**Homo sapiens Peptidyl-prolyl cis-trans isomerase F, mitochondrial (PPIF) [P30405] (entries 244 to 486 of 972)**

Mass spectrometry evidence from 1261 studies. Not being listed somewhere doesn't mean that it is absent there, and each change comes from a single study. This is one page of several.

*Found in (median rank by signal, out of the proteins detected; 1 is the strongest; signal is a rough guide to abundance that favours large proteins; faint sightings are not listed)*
dorsolateral prefrontal cortex; rank 790 of 2800 (1 study)
brown adipocytes; rank 820 of 3100 (1 study)
MDA-MB-468 cells; rank 1100 of 5600 (5 studies, 510 to 2600)
DAOY cells; rank 1200 of 5900 (2 studies, 1000 to 1300)
LNCaP-abl cells; rank 650 of 1900 (1 study)
A2780 cells; rank 1200 of 6100 (4 studies, 810 to 2400)
OV81.2 cells; rank 1300 of 7200 (1 study)
SCC61 cells; rank 860 of 3300 (1 study)
HT-1080 cells; rank 1100 of 5000 (5 studies, 540 to 1700)
MV4-11 cells; rank 1200 of 6300 (6 studies, 260 to 3600)
iPSC-derived macrophages; rank 1000 of 4500 (4 studies, 600 to 1400)
peripheral blood leukocytes; rank 960 of 4100 (1 study)
KBM-7 cells; rank 1300 of 7500 (1 study)
ECRF24 cells; rank 880 of 3300 (1 study)
liver; rank 1100 of 4700 (17 studies, middle half 720 to 1300)
SNU-C5 cells; rank 1400 of 8000 (1 study)
SK-N-BE(2) cells; rank 1200 of 6600 (2 studies, 400 to 2100)
QH cells; rank 910 of 3500 (1 study)
Jurkat cells; rank 1200 of 6300 (16 studies, middle half 920 to 1800)
C-28/I2 cells; rank 950 of 3800 (1 study)
HCT-15 cells; rank 1200 of 5900 (2 studies, 1100 to 1300)
BT-549 cells; rank 1200 of 5900 (4 studies, 800 to 1900)
HPNE cells; rank 1100 of 4900 (1 study)
monocyte-derived macrophages; rank 1000 of 4300 (9 studies, middle half 760 to 1100)
RS4;11 cells; rank 1200 of 5800 (1 study)
tumor pericytes; rank 1200 of 5600 (1 study)
SK-N-SH cells (Homo sapiens with Severe acute respiratory syndrome coronavirus 2); rank 1100 of 4600 (1 study)
olfactory bulb; rank 900 of 3300 (1 study)
kidney organoids; rank 970 of 3800 (2 studies, 690 to 1300)
MIA PaCa-2 cells; rank 1100 of 5200 (10 studies, middle half 820 to 1200)
keratinocytes; rank 1000 of 4100 (6 studies, 500 to 1600)
Hep3B2.1-7 cells; rank 1300 of 6600 (1 study)
entorhinal cortex; rank 1100 of 4800 (1 study)
A1847 cells; rank 1000 of 4400 (1 study)
tonsil; rank 1100 of 5000 (1 study)
hTERT RPE-1 cells; rank 1400 of 7800 (2 studies, 1300 to 1500)
pancreatic neuroendocrine neoplasm; rank 1300 of 7000 (1 study)
fibroblasts (Homo sapiens with Human betaherpesvirus 5); rank 1300 of 6900 (1 study)
colon goblet cells; rank 1300 of 6800 (1 study)
Huh-7 Lunet cells; rank 820 of 2700 (1 study)
SD-1 cells; rank 1200 of 5700 (1 study)
glioblastoma cells; rank 1100 of 5000 (6 studies, 270 to 3700)
pancreatic tumor; rank 1400 of 7600 (3 studies, 1200 to 1700)
stem cell-derived islets; rank 1100 of 4700 (1 study)
RPE1 cells; rank 900 of 3000 (5 studies, 290 to 930)
HUVEC-CS cells; rank 1300 of 5900 (1 study)
PL-21 cells; rank 1200 of 5700 (1 study)
cultured breast cell line; rank 1400 of 6900 (1 study)
RD cells; rank 1400 of 7700 (2 studies, 400 to 2500)
skeletal muscle; rank 800 of 2400 (13 studies, middle half 690 to 1100)
mature monocyte-derived dendritic cells; rank 1000 of 3800 (1 study)
frontal cortex; rank 1000 of 3700 (4 studies, 590 to 1700)
NCI-H929 cells; rank 1500 of 8500 (1 study)
MM6 cells; rank 1300 of 5900 (1 study)
HFE145 cells; rank 810 of 2400 (1 study)
Huh7 cells (Homo sapiens with SARS coronavirus); rank 1300 of 6500 (1 study)
HT-29 cells; rank 1400 of 7100 (6 studies, 720 to 2600)
iPSC-derived retinal pigment epithelium; rank 1400 of 7600 (1 study)
hippocampus; rank 1100 of 4100 (4 studies, 510 to 1400)
LP-1 cells; rank 1500 of 8100 (1 study)
luminal progenitor cells; rank 1300 of 5800 (1 study)
ovarian tumor; rank 1400 of 7300 (3 studies, 1200 to 3000)
OKF6/TERT1 cells; rank 1100 of 4100 (1 study)
colon; rank 1100 of 4600 (4 studies, 830 to 2100)
iPSC-derived astrocytes; rank 1400 of 6800 (3 studies, 920 to 4000)
bone marrow leukemic blasts; rank 790 of 2200 (1 study)
HMC3 cells; rank 1500 of 8100 (2 studies, 400 to 2600)
peripheral blood AML blasts; rank 1300 of 5500 (1 study)
A549 cells (Homo sapiens with Human adenovirus C serotype 5); rank 1300 of 5600 (1 study)
patient-derived glioblastoma cells; rank 1100 of 4100 (1 study)
ES-2 cells; rank 1200 of 4800 (1 study)
HCC1937 cells; rank 1100 of 4100 (1 study)
SK-MEL-28 cells; rank 1400 of 7000 (2 studies, 610 to 2300)
LN-229 cells; rank 920 of 2900 (1 study)
JeKo-1 cells; rank 1300 of 5500 (1 study)
A549 cells (Homo sapiens with Influenza A virus); rank 1500 of 7100 (4 studies, 840 to 1900)
AC16 cells; rank 1400 of 6500 (2 studies, 790 to 2000)
ERα-CALUX cells; rank 1200 of 4700 (1 study)
colorectal adenoma; rank 1400 of 6300 (2 studies, 800 to 1900)
amniotic fluid cells; rank 910 of 2700 (1 study)
SCC-25 cells; rank 1000 of 3300 (1 study)
stem cell-derived cerebral organoids; rank 1300 of 5600 (1 study)
SW480 cells; rank 1400 of 6400 (8 studies, middle half 830 to 1900)
visceral adipose tissue; rank 700 of 1600 (1 study)
HCA2 fibroblasts; rank 780 of 2000 (1 study)
podocytes; rank 910 of 2700 (2 studies, 770 to 1000)
lung adenocarcinoma cells; rank 1500 of 7100 (2 studies, 1100 to 1800)
peripheral blood mononuclear cells; rank 1400 of 6100 (4 studies, 430 to 3300)
SET-2 cells; rank 1400 of 5900 (1 study)
white matter; rank 1100 of 3600 (3 studies, 1000 to 1200)
HaCaT cells; rank 890 of 2500 (9 studies, middle half 800 to 1100)
HK-2 cells; rank 1200 of 4600 (2 studies, 140 to 2300)
A549 cells; rank 1400 of 6200 (29 studies, middle half 1000 to 2100)
kidney; rank 980 of 3100 (8 studies, middle half 570 to 1400)
KG-1a cells; rank 1400 of 6000 (1 study)
organotypic epidermis; rank 1500 of 6700 (1 study)
exocrine pancreas parenchyma; rank 890 of 2500 (1 study)
Panc-1 cells; rank 1300 of 5600 (8 studies, middle half 1200 to 1700)
SU.86.86 cells; rank 1600 of 7900 (1 study)
PL45 cells; rank 900 of 2500 (1 study)
OPM-2 cells; rank 1600 of 8100 (1 study)
chorionic villus; rank 470 of 680 (1 study)
OE33 cells; rank 1200 of 4600 (2 studies, 710 to 1700)
A549-ACE2 cells (Homo sapiens with Severe acute respiratory syndrome-related coronavirus); rank 1400 of 5700 (1 study)
bladder cancer cell lines; rank 1300 of 4900 (1 study)
Huh7 xenograft tumor (Homo sapiens with Mus musculus); rank 1200 of 4400 (1 study)
mammary epithelial and breast cancer cell lines; rank 1200 of 4300 (1 study)
WI-38 cells; rank 920 of 2500 (1 study)
colorectal cancer organoids; rank 1400 of 6200 (3 studies, 1400 to 1700)
D283 Med cells; rank 1800 of 9600 (1 study)
type 1 skeletal muscle fibers; rank 800 of 1900 (1 study)
CCRF-CEM cells; rank 1100 of 3600 (1 study)
U-87 MG cells; rank 1300 of 5200 (4 studies, 460 to 1400)
1BR3-hTERT cells; rank 1600 of 7400 (1 study)
jejunal enterocytes; rank 1500 of 6200 (1 study)
RD cells (Homo sapiens with Enterovirus A71); rank 940 of 2600 (1 study)
Kasumi-1 cells; rank 1200 of 4500 (3 studies, 820 to 1300)
LOUCY cells; rank 1100 of 3600 (1 study)
cancer-associated fibroblasts; rank 1500 of 6700 (2 studies, 1200 to 1800)
NCI-H1975 cells; rank 1400 of 5500 (2 studies, 1100 to 1700)
cerebral cortex; rank 1400 of 5500 (5 studies, 390 to 1900)
monocytes; rank 1000 of 3000 (3 studies, 560 to 1000)
placental villi; rank 1100 of 3200 (1 study)
hematopoietic stem cells; rank 1100 of 3500 (1 study)
giant cell tumor of bone cells; rank 1600 of 7000 (1 study)
HFFF2 cells; rank 1500 of 6700 (1 study)
SIG-M5 cells; rank 1400 of 5800 (1 study)
AsPC-1 cells; rank 1200 of 4000 (3 studies, 1100 to 1700)
cytotrophoblast progenitor cells; rank 1000 of 2900 (1 study)
bronchial epithelial cells; rank 1300 of 4600 (2 studies, 880 to 1700)
HFFF-TERT fibroblasts (Homo sapiens with Vaccinia virus); rank 1600 of 6900 (2 studies, 960 to 2200)
A549-ACE2 cells (Homo sapiens with Severe acute respiratory syndrome coronavirus 2); rank 1400 of 5700 (3 studies, 1300 to 1500)
LGG275 astrocytoma cells; rank 1400 of 5300 (1 study)
lung; rank 1600 of 6700 (4 studies, 1100 to 2000)
TEX cells; rank 1600 of 6800 (1 study)
HCT116 cells; rank 1400 of 5100 (34 studies, middle half 860 to 1800)
brain endothelial cells; rank 1700 of 8500 (1 study)
LM3 cells; rank 1400 of 5300 (1 study)
H4 cells; rank 1400 of 5100 (1 study)
LN-18 cells; rank 900 of 2300 (1 study)
prostate tumor xenograft; rank 740 of 1500 (1 study)
CD34+ hematopoietic stem/progenitor cells; rank 1600 of 7000 (1 study)
monocytes (Homo sapiens with Zika virus); rank 1000 of 2800 (1 study)
B-ALL cells; rank 820 of 1800 (1 study)
JJN-3 cells; rank 1800 of 8400 (1 study)
DLD-1 cells; rank 1200 of 3800 (9 studies, middle half 530 to 1700)
OCI-AML5 cells; rank 1500 of 5900 (1 study)
CHME3 cells; rank 1200 of 3800 (1 study)
ovarian carcinoma; rank 1300 of 4400 (1 study)
VM-Cub-1 cells; rank 940 of 2400 (1 study)
A549-ACE2 cells; rank 1500 of 5700 (3 studies, 1400 to 1700)
MelJuSo cells; rank 1400 of 5000 (2 studies, 780 to 2000)
liver endothelial cells; rank 1800 of 8400 (1 study)
amygdala; rank 810 of 1700 (1 study)
ARPE-19 cells; rank 1800 of 8300 (1 study)
Caco-2 cells; rank 1400 of 4900 (6 studies, 290 to 1800)
PEER cells; rank 1100 of 3400 (1 study)
H1299 cells; rank 1700 of 7300 (3 studies, 1300 to 2200)
HSB-2 cells; rank 1100 of 3300 (1 study)
cultured cancer cells; rank 1800 of 8300 (1 study)
skeletal muscle fibers; rank 980 of 2400 (5 studies, 340 to 2100)
MOLM-13 cells; rank 1500 of 5800 (3 studies, 1500 to 3100)
hepatic progenitor cells; rank 1200 of 3400 (1 study)
high-grade glioma; rank 1400 of 4600 (1 study)
A549 cells (Homo sapiens with Severe acute respiratory syndrome coronavirus 2); rank 1300 of 4500 (3 studies, 1000 to 1600)
OCI-AML2 cells; rank 1400 of 5200 (2 studies, 1300 to 1600)
H1944 cells; rank 1000 of 2700 (1 study)
A673 cells; rank 1500 of 5900 (2 studies, 1100 to 1900)
telencephalic organoids; rank 1500 of 5900 (1 study)
HFFF-TERT fibroblasts; rank 1700 of 6900 (2 studies, 1100 to 2300)
lung endothelial cells; rank 1900 of 8500 (1 study)
fibroblasts; rank 1500 of 5700 (6 studies, 940 to 1900)
hepatic stellate cells; rank 1600 of 6400 (1 study)
RKO cells; rank 1500 of 5200 (9 studies, middle half 660 to 1500)
monocyte-derived mature dendritic cells (Homo sapiens with Human alphaherpesvirus 1); rank 1300 of 3900 (1 study)
OCI-AML3 cells; rank 1300 of 4300 (3 studies, 1200 to 1600)
KARPAS-45 cells; rank 1200 of 3400 (1 study)
craniopharyngioma; rank 1500 of 5300 (1 study)
K029A cells; rank 1700 of 6600 (1 study)
monocyte-derived mature dendritic cells (Homo sapiens with Human alphaherpesvirus 2); rank 1300 of 3900 (1 study)
differentiated neural progenitor cells; rank 1600 of 5900 (1 study)
neuroblastoma cells; rank 1100 of 2700 (2 studies, 510 to 1600)
kidney tubular epithelial cells; rank 2000 of 9200 (1 study)
ALL-SIL cells; rank 1200 of 3300 (1 study)
iPSC-derived midbrain dopaminergic neurons; rank 1700 of 6800 (2 studies, 1200 to 2100)
trophectoderm-like cells; rank 1900 of 8600 (1 study)
MEL202 R625G-DEG cells; rank 1800 of 7900 (1 study)
T24 cells; rank 1400 of 4400 (4 studies, 1200 to 3600)
pancreas; rank 1500 of 5400 (4 studies, 510 to 2600)
kidney tubulointerstitium; rank 1700 of 6800 (1 study)
CD8+ CAR-T cells; rank 1700 of 6400 (1 study)
premotor cortex; rank 1300 of 3700 (1 study)
thyroid; rank 980 of 2200 (1 study)
HPAF-II cells; rank 1100 of 2700 (3 studies, 940 to 1600)
colorectal tumor; rank 1500 of 5100 (4 studies, 1100 to 2300)
P12-ICHIKAWA cells; rank 1200 of 3300 (1 study)
thoracic aorta; rank 1700 of 6800 (1 study)
KYSE-270 cells; rank 1900 of 8300 (1 study)
ME-1 cells; rank 1600 of 5800 (1 study)
EGI-1 cells; rank 1600 of 5800 (1 study)
epidermis of skin equivalent; rank 1300 of 3700 (1 study)
monocyte-derived mature dendritic cells; rank 1300 of 3900 (1 study)
glioblastoma stem cells; rank 1300 of 3400 (1 study)
CD34+ bone marrow cells; rank 1400 of 4100 (1 study)
NALM-6 cells; rank 1900 of 8100 (1 study)
NCI-H2030 cells; rank 1600 of 5600 (2 studies, 1500 to 1700)
HLE-B3 cells; rank 1500 of 4600 (1 study)
DU145 cells; rank 1700 of 6200 (2 studies, 1100 to 2300)
kidney endothelial cells; rank 2000 of 8500 (1 study)
UT-7 cells; rank 1700 of 5900 (1 study)
A549-hACE2 cells (Homo sapiens with Severe acute respiratory syndrome coronavirus 2); rank 1800 of 6700 (1 study)
cardiac microtissue; rank 1200 of 3300 (1 study)
WM239A cells; rank 1800 of 7200 (1 study)
Ewing sarcoma cells; rank 1900 of 7300 (1 study)
SKOV3-IP1 cells; rank 1700 of 6300 (1 study)
sensorimotor cortex; rank 1200 of 3200 (1 study)
iris; rank 1200 of 2800 (1 study)
KGN cells; rank 1500 of 4600 (2 studies, 1300 to 1700)
stem cell-derived cardiomyocyte aggregates; rank 1400 of 4000 (1 study)
BJ-5ta cells; rank 1800 of 6400 (1 study)
A549-hACE2 cells; rank 1800 of 6700 (1 study)
UPMD2 cells; rank 1200 of 3200 (1 study)
CA1 region of hippocampus; rank 1600 of 5300 (1 study)
endothelial colony forming cells; rank 2000 of 8300 (1 study)
subcutaneous adipose tissue; rank 1300 of 3600 (2 studies, 720 to 1900)
H4 neuroglioma cells; rank 1300 of 3500 (1 study)
cerebral organoids; rank 1800 of 6500 (6 studies, 660 to 3300)
type 2 skeletal muscle fibers; rank 970 of 1900 (1 study)
glioma stem cells; rank 2100 of 8500 (2 studies, 1100 to 3000)
LPS141 cells; rank 1800 of 6600 (1 study)
Capan-2 cells; rank 1100 of 2400 (3 studies, 710 to 1500)
skeletal muscle myotubes; rank 1300 of 3400 (2 studies, 910 to 1700)
hippocampal graft (Homo sapiens with Mus musculus); rank 2000 of 7600 (1 study)
myocardium; rank 1200 of 2800 (1 study)
MRC-5 cells (Homo sapiens with Simian adenovirus Y25 with Severe acute respiratory syndrome coronavirus 2); rank 1700 of 5900 (1 study)
thrombus; rank 950 of 1800 (2 studies, 830 to 1100)
SUIT-2 cells; rank 1100 of 2300 (2 studies, 960 to 1200)
cancer cell lines; rank 1900 of 6900 (2 studies, 1200 to 2500)
mature monocyte-derived dendritic cells (Homo sapiens with human herpesvirus 1); rank 1400 of 3800 (1 study)
dermal fibroblasts; rank 1700 of 5700 (7 studies, 1200 to 2800)
urine; rank 1100 of 2300 (1 study)
cardiac endothelial cells; rank 2100 of 8400 (1 study)
SaOS-2 cells; rank 1900 of 7000 (1 study)